# Proteome changes in immortalized mouse macrophages primed with Pam3CSK4 and then transfected with lipid IVa [1-185 of 742]

Immortalized mouse bone-marrow-derived macrophages were primed for 6 hours with the TLR2 agonist Pam3CSK4 and then transfected with 1 ng/mL lipid IVa for 24 hours. They were compared with unstimulated cells. Lipid IVa is a tetra-acylated lipid A precursor that stimulates mouse TLR4 and caspase-11 much more weakly than hexa-acylated lipid A. Bacteria produce such under-acylated forms to evade detection.

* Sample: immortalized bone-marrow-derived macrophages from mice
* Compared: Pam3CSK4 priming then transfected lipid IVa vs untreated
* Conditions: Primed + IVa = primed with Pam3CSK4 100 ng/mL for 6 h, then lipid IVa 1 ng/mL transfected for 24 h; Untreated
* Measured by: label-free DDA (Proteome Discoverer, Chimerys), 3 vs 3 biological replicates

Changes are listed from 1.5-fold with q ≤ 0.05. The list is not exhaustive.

Of 4206 proteins tested, 291 were higher and 451 lower in “Primed + IVa” than in “Untreated”.

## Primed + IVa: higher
gene_name	protein_id	protein	fold	same_direction_in	q
Saa3	P04918	Serum amyloid A-3 protein	32×	3/3	0.001
Tent4b	Q68ED3	Terminal nucleotidyltransferase 4B	30×	3/3	0.0003
Ddx50	Q99MJ9	ATP-dependent RNA helicase DDX50	19×	3/3	5e-05
Cmc2	Q8K199	COX assembly mitochondrial protein 2 homolog	15×	3/3	0.0008
Hax1	O35387	HCLS1-associated protein X-1	11×	3/3	0.04
Ube2d2	P62838	Ubiquitin-conjugating enzyme E2 D2	10×	3/3	0.002
Ptma	P26350	Prothymosin alpha	10×	3/3	2e-05
Arglu1	Q3UL36	Arginine and glutamate-rich protein 1	8.6×	3/3	0.007
Dok3	Q9QZK7	Docking protein 3	8.4×	3/3	0.002
Aoah	O35298	Acyloxyacyl hydrolase	8.3×	3/3	0.04
Mettl1	Q9Z120	tRNA (guanine-N(7)-)-methyltransferase	7.6×	3/3	0.004
Igtp	Q9DCE9	Immunity-related GTPase family M protein 3	7.6×	3/3	0.001
S100a6	P14069	Protein S100-A6	7.5×	3/3	2e-05
Trmt10a	Q8C1Z8	tRNA methyltransferase 10 homolog A	7.1×	3/3	0.004
Pyhin1	Q8BV49	Pyrin and HIN domain-containing protein 1	6.4×	3/3	0.0002
Ripk2	P58801	Receptor-interacting serine/threonine-protein kinase 2	6.4×	3/3	0.03
Tbc1d1	Q60949	TBC1 domain family member 1	6×	3/3	0.004
Golim4	Q8BXA1	Golgi integral membrane protein 4	5.9×	3/3	0.01
Adrm1	Q9JKV1	Proteasomal ubiquitin receptor ADRM1	5.3×	3/3	0.0002
Dpcd	Q8BPA8	Protein DPCD	5.3×	3/3	0.005
Glrx	Q9QUH0	Glutaredoxin-1	5.3×	3/3	2e-05
Akt1s1	Q9D1F4	Proline-rich AKT1 substrate 1	5.2×	3/3	0.004
Hps3	Q91VB4	BLOC-2 complex member HPS3	5.2×	3/3	0.03
Ell	O08856	RNA polymerase II elongation factor ELL	5.1×	3/3	0.02
Ifit1	Q64282	Antiviral innate immune response effector IFIT1	4.9×	3/3	0.0006
Rpn2	Q9DBG6	Dolichyl-diphosphooligosaccharide--protein glycosyltransferase subunit 2	4.8×	3/3	0.05
Gpatch8	A2A6A1	G patch domain-containing protein 8	4.7×	3/3	0.04
Ak6	Q8VCP8	Adenylate kinase isoenzyme 6	4.2×	3/3	0.003
Diaph2	O70566	Protein diaphanous homolog 2	4×	3/3	0.02
Cwc15	Q9JHS9	Spliceosome-associated protein CWC15 homolog	4×	3/3	0.001
Mtr	A6H5Y3	Methionine synthase	3.9×	3/3	0.004
Tapbp	Q9R233	Tapasin	3.9×	3/3	0.004
Timm29	Q8BGX2	Mitochondrial import inner membrane translocase subunit Tim29	3.9×	3/3	0.01
Uchl1	Q9R0P9	Ubiquitin carboxyl-terminal hydrolase isozyme L1	3.8×	3/3	6e-05
Tgfbrap1	Q3UR70	Transforming growth factor-beta receptor-associated protein 1	3.7×	3/3	0.005
Rhof	Q8BYP3	Rho-related GTP-binding protein RhoF	3.6×	3/3	0.03
Ifit2	Q64112	Interferon-induced protein with tetratricopeptide repeats 2	3.6×	3/3	0.008
Slc15a3	Q8BPX9	Solute carrier family 15 member 3	3.6×	3/3	0.02
Siglec1	Q62230	Sialoadhesin	3.6×	3/3	0.0005
Rb1cc1	Q9ESK9	RB1-inducible coiled-coil protein 1	3.6×	3/3	0.02
Daxx	O35613	Death domain-associated protein 6	3.5×	3/3	0.004
Rplp1	P47955	Large ribosomal subunit protein P1	3.5×	3/3	0.0006
Cnot11	Q9CWN7	CCR4-NOT transcription complex subunit 11	3.4×	3/3	0.001
Sbno1	Q689Z5	Protein strawberry notch homolog 1	3.4×	3/3	0.03
Cul4b	A2A432	Cullin-4B	3.4×	3/3	0.03
Lrrc25	Q8K1T1	Leucine-rich repeat-containing protein 25	3.3×	3/3	0.04
Rbm8a	Q9CWZ3	RNA-binding protein 8A	3.3×	3/3	0.005
Mif	P34884	Macrophage migration inhibitory factor	3.2×	3/3	0.0002
Cth	Q8VCN5	Cystathionine gamma-lyase	3.2×	3/3	0.0003
Kctd12	Q6WVG3	BTB/POZ domain-containing protein KCTD12	3.2×	3/3	0.0002
Cnn3	Q9DAW9	Calponin-3	3.2×	3/3	0.02
Kctd10	Q922M3	BTB/POZ domain-containing adapter for CUL3-mediated RhoA degradation protein 3	3.2×	3/3	0.0005
Coro2a	Q8C0P5	Coronin-2A	3.1×	3/3	0.02
Cltb	Q6IRU5	Clathrin light chain B	3.1×	3/3	0.0002
Ylpm1	Q9R0I7	YLP motif-containing protein 1	3×	3/3	0.001
Cfl2	P45591	Cofilin-2	3×	3/3	0.01
Blnk	Q9QUN3	B-cell linker protein	3×	3/3	0.03
Cebpb	P28033	CCAAT/enhancer-binding protein beta	3×	3/3	0.007

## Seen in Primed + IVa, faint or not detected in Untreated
gene	accession	name	replicates_detected
Ccl2	P10148	C-C motif chemokine 2	3/3
Hmmr	Q00547	Hyaluronan mediated motility receptor	3/3
Irak3	Q8K4B2	Interleukin-1 receptor-associated kinase 3	3/3
Gmnn	O88513	Geminin	3/3
Nckap5l	Q6GQX2	Nck-associated protein 5-like	3/3
Tgtp2	Q3T9E4	T-cell-specific guanine nucleotide triphosphate-binding protein 2	3/3
Chek1	O35280	Serine/threonine-protein kinase Chk1	3/3
Dctn5	Q9QZB9	Dynactin subunit 5	3/3
Septin10	Q8C650	Septin-10	3/3
Mical3	Q8CJ19	[F-actin]-monooxygenase MICAL3	3/3
Itch	Q8C863	E3 ubiquitin-protein ligase Itchy	3/3

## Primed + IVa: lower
gene	protein_id	protein	fold	same_direction_in	q
Pdcd4	Q61823	Programmed cell death protein 4	22×	2/2	0.0005
Nfs1	Q9Z1J3	Cysteine desulfurase	19×	2/2	0.0003
Ndrg2	Q9QYG0	Protein NDRG2	17×	3/3	0.002
Mthfsd	Q3URQ7	Methenyltetrahydrofolate synthase domain-containing protein	14×	2/2	0.0005
Klhl9	Q6ZPT1	Kelch-like protein 9	11×	3/3	0.003
Acadsb	Q9DBL1	Short/branched chain specific acyl-CoA dehydrogenase, mitochondrial	10×	3/3	0.0006
Sars2	Q9JJL8	Serine--tRNA ligase, mitochondrial	9.7×	3/3	0.004
Mrpl11	Q9CQF0	Large ribosomal subunit protein uL11m	8.4×	3/3	0.02
Gatd3	Q9D172	Glutamine amidotransferase-like class 1 domain-containing protein 3, mitochondrial	8.2×	3/3	0.008
Acsf2	Q8VCW8	Medium-chain acyl-CoA ligase ACSF2, mitochondrial	7.9×	2/2	0.004
Clec10a	P49300	C-type lectin domain family 10 member A	7.8×	3/3	0.0009
Tbrg4	Q91YM4	FAST kinase domain-containing protein 4	7.5×	2/2	0.02
Suclg2	Q9Z2I8	Succinate--CoA ligase [GDP-forming] subunit beta, mitochondrial	7.1×	3/3	0.003
Atp5pd	Q9DCX2	ATP synthase peripheral stalk subunit d, mitochondrial	6.6×	3/3	0.01
Uqcc1	Q9CWU6	Ubiquinol-cytochrome c reductase complex assembly factor 1	6×	2/2	0.006
Pdpk1	Q9Z2A0	3-phosphoinositide-dependent protein kinase 1	5.9×	3/3	0.03
Ddx31	Q6NZQ2	ATP-dependent DNA helicase DDX31	5.8×	3/3	0.002
Mrpl1	Q99N96	Large ribosomal subunit protein uL1m	5.8×	3/3	0.02
Mrpl40	Q9Z2Q5	Large ribosomal subunit protein mL40	5.7×	3/3	0.01
Mrps23	Q8VE22	Small ribosomal subunit protein mS23	5.6×	3/3	0.02
Mrps31	Q61733	Small ribosomal subunit protein mS31	5.4×	3/3	0.009
Hibadh	Q99L13	3-hydroxyisobutyrate dehydrogenase, mitochondrial	5.3×	3/3	0.0005
Nme4	Q9WV84	Nucleoside diphosphate kinase, mitochondrial	5.3×	3/3	0.002
Slirp	Q9D8T7	SRA stem-loop-interacting RNA-binding protein, mitochondrial	5.3×	2/2	0.03
Rbm12b2	Q66JV4	RNA-binding protein 12B-B	5.3×	3/3	0.005
Hibch	Q8QZS1	3-hydroxyisobutyryl-CoA hydrolase, mitochondrial	5.3×	3/3	0.0004
Acot13	Q9CQR4	Acyl-coenzyme A thioesterase 13	5.2×	3/3	0.01
Ndufs2	Q91WD5	NADH dehydrogenase [ubiquinone] iron-sulfur protein 2, mitochondrial	5.1×	3/3	0.001
Mrpl17	Q9D8P4	Large ribosomal subunit protein bL17m	5×	2/2	0.03
Adat3	Q6PAT0	Probable inactive tRNA-specific adenosine deaminase-like protein 3	5×	2/2	0.02
Dnajb6	O54946	DnaJ homolog subfamily B member 6	5×	3/3	0.03
Iscu	Q9D7P6	Iron-sulfur cluster assembly enzyme ISCU	4.9×	2/2	0.002
Gatm	Q9D964	Glycine amidinotransferase, mitochondrial	4.9×	3/3	0.0006
Mrps22	Q9CXW2	Small ribosomal subunit protein mS22	4.9×	3/3	0.004
Acad8	Q9D7B6	Isobutyryl-CoA dehydrogenase, mitochondrial	4.8×	2/2	0.004
Ndufa9	Q9DC69	NADH dehydrogenase [ubiquinone] 1 alpha subcomplex subunit 9, mitochondrial	4.7×	3/3	0.002
Fgd2	Q8BY35	FYVE, RhoGEF and PH domain-containing protein 2	4.7×	3/3	0.01
Mrpl41	Q9CQN7	Large ribosomal subunit protein mL41	4.7×	3/3	0.001
Pmpca	Q9DC61	Mitochondrial-processing peptidase subunit alpha	4.7×	3/3	0.0007
Pitrm1	Q8K411	Presequence protease, mitochondrial	4.7×	3/3	0.007
Acaa2	Q8BWT1	3-ketoacyl-CoA thiolase, mitochondrial	4.7×	3/3	0.002
Plau	P06869	Urokinase-type plasminogen activator	4.7×	3/3	0.0002
Ephx1	Q9D379	Epoxide hydrolase 1	4.6×	3/3	0.01
Fech	P22315	Ferrochelatase, mitochondrial	4.6×	3/3	0.009
Eci1	P42125	Enoyl-CoA delta isomerase 1, mitochondrial	4.6×	3/3	0.02
Pola1	P33609	DNA polymerase alpha catalytic subunit	4.6×	3/3	0.01
Me2	Q99KE1	NAD-dependent malic enzyme, mitochondrial	4.6×	3/3	6e-05
Nt5c3a	Q9D020	Cytosolic 5'-nucleotidase 3A	4.4×	3/3	0.006
Fdxr	Q61578	NADPH:adrenodoxin oxidoreductase, mitochondrial	4.3×	3/3	0.002
Hint2	Q9D0S9	Adenosine 5'-monophosphoramidase HINT2	4.3×	2/2	0.007
Tomm40	Q9QYA2	Mitochondrial import receptor subunit TOM40 homolog	4.3×	3/3	0.005
Evi2b	Q8VD58	Protein EVI2B	4.3×	2/2	0.02
Anapc7	Q9WVM3	Anaphase-promoting complex subunit 7	4.2×	3/3	0.003
Sdad1	Q80UZ2	Protein SDA1 homolog	4.2×	3/3	0.002
Gas6	Q61592	Growth arrest-specific protein 6	4.2×	2/2	0.02
Sting1	Q3TBT3	Stimulator of interferon genes protein	4.2×	2/2	0.01
Mrpl2	Q9D773	Large ribosomal subunit protein uL2m	4.2×	2/2	0.02
Rbbp9	O88851	Serine hydrolase RBBP9	4.1×	2/2	0.01

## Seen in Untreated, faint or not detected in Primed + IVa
gene	accession	description	replicates_detected
Khdc4	Q3TCX3	KH homology domain-containing protein 4	3/3
Hpgd	Q8VCC1	15-hydroxyprostaglandin dehydrogenase [NAD(+)]	3/3
Mrpl9	Q99N94	Large ribosomal subunit protein bL9m	3/3
Ifi205a	Q8CGE8	Interferon-activable protein 205-A	3/3
Cdc26	Q99JP4	Anaphase-promoting complex subunit CDC26	3/3
Decr1	Q9CQ62	2,4-dienoyl-CoA reductase [(3E)-enoyl-CoA-producing], mitochondrial	3/3
Mrpl47	Q8K2Y7	Large ribosomal subunit protein uL29m	3/3
Mrpl44	Q9CY73	Large ribosomal subunit protein mL44	3/3
E2f4	Q8R0K9	Transcription factor E2F4	3/3
Znf385a	Q8VD12	Zinc finger protein 385A	3/3
Tmx2	Q9D710	Thioredoxin-related transmembrane protein 2	3/3
Nfkbib	Q60778	NF-kappa-B inhibitor beta	3/3
Eif4ebp2	P70445	Eukaryotic translation initiation factor 4E-binding protein 2	3/3
Mcee	Q9D1I5	Methylmalonyl-CoA epimerase, mitochondrial	3/3
Eif2d	Q61211	Eukaryotic translation initiation factor 2D	3/3
Mrps7	Q80X85	Small ribosomal subunit protein uS7m	3/3
Sfxn1	Q99JR1	Sideroflexin-1	3/3
Eif4e3	Q9DBB5	Eukaryotic translation initiation factor 4E type 3	3/3
Mrpl50	Q8VDT9	Large ribosomal subunit protein mL50	3/3
Arid4b	A2CG63	AT-rich interactive domain-containing protein 4B	3/3
Pam16	Q9CQV1	Mitochondrial import inner membrane translocase subunit TIM16	3/3
Tubgcp6	G5E8P0	Gamma-tubulin complex component 6	3/3
Cr1l	Q64735	Complement component receptor 1-like protein	3/3
Rmdn1	Q9DCV4	Regulator of microtubule dynamics protein 1	3/3
Mrrf	Q9D6S7	Ribosome-recycling factor, mitochondrial	3/3
Zfyve1	Q810J8	Zinc finger FYVE domain-containing protein 1	3/3
Coq9	Q8K1Z0	Ubiquinone biosynthesis protein COQ9, mitochondrial	3/3
Mrpl23	O35972	Large ribosomal subunit protein uL23m	3/3
Ndufb5	Q9CQH3	NADH dehydrogenase [ubiquinone] 1 beta subcomplex subunit 5, mitochondrial	3/3
Ankrd28	Q505D1	Serine/threonine-protein phosphatase 6 regulatory ankyrin repeat subunit A	3/3
Dctd	Q8K2D6	Deoxycytidylate deaminase	3/3
Polr3e	Q9CZT4	DNA-directed RNA polymerase III subunit RPC5	3/3
Mrpl45	Q9D0Q7	Large ribosomal subunit protein mL45	3/3
Ndufc2	Q9CQ54	NADH dehydrogenase [ubiquinone] 1 subunit C2	3/3
Endog	O08600	Endonuclease G, mitochondrial	3/3
Pitpnm1	O35954	Membrane-associated phosphatidylinositol transfer protein 1	3/3
Adam9	Q61072	Disintegrin and metalloproteinase domain-containing protein 9	3/3
Frmd4b	Q920B0	FERM domain-containing protein 4B	3/3
Yme1l1	O88967	ATP-dependent zinc metalloprotease YME1L1	3/3
P2rx7	Q9Z1M0	P2X purinoceptor 7	3/3
Nipsnap3b	Q9CQE1	Protein NipSnap homolog 3B	3/3
Aamdc	Q8R0P4	Mth938 domain-containing protein	3/3
Dsn1	Q9CYC5	Kinetochore-associated protein DSN1 homolog	3/3
Slc23a2	Q9EPR4	Solute carrier family 23 member 2	3/3
Mtif2	Q91YJ5	Translation initiation factor IF-2, mitochondrial	3/3
Stau2	Q8CJ67	Double-stranded RNA-binding protein Staufen homolog 2	3/3
Ptgs1	P22437	Prostaglandin G/H synthase 1	3/3
Ubac1	Q8VDI7	Ubiquitin-associated domain-containing protein 1	3/3
Tpk1	Q9R0M5	Thiamine pyrophosphokinase 1	3/3
Mfn1	Q811U4	Mitofusin-1	3/3
Mrpl16	Q99N93	Large ribosomal subunit protein uL16m	3/3
Zfpl1	Q9DB43	Zinc finger protein-like 1	3/3
Fbxl8	Q8CIG9	F-box/LRR-repeat protein 8	3/3
Brd9	Q3UQU0	Bromodomain-containing protein 9	3/3
Aplf	Q9D842	Aprataxin and PNK-like factor	3/3
S100a1	P56565	Protein S100-A1	3/3
Sdc4	O35988	Syndecan-4	3/3
Ccny	Q8BGU5	Cyclin-Y	3/3

Many mitochondrial proteins decrease, notably mitochondrial ribosome subunits (Mrpl1, Mrpl11, Mrpl40, Mrps23, Mrps31, Dap3) and respiratory or TCA-cycle enzymes (Ndufs2, Sdhb, Suclg2, Atp5pd). CCL2 and IRAK3 are detected only in stimulated cells, and RIPK2, AOAH and IFIT1 rise. Because the comparison is against unstimulated cells, much of the change may reflect Pam3CSK4 priming rather than the lipid IVa itself.